LOC_Os03g58050 – 40S ribosomal protein S18, putative, expressed in Oryza sativa

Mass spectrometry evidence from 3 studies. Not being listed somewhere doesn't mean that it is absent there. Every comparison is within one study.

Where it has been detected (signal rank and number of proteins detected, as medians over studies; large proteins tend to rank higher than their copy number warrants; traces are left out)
  shoot (Oryza sativa with Rhizoctonia solani) — #130 of 4300 (1 study)
  shoot — #130 of 4300 (1 study)
  anther — #420 of 1700 (1 study)
  leaf (Oryza sativa with Magnaporthe oryzae) — #490 of 2300 (1 study)

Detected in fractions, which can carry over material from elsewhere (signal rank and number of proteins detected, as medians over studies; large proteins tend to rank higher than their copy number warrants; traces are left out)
  shoot, extracellular vesicles — #13 of 3900 (1 study)
  shoot, extracellular vesicles (Oryza sativa with Rhizoctonia solani) — #21 of 3300 (1 study)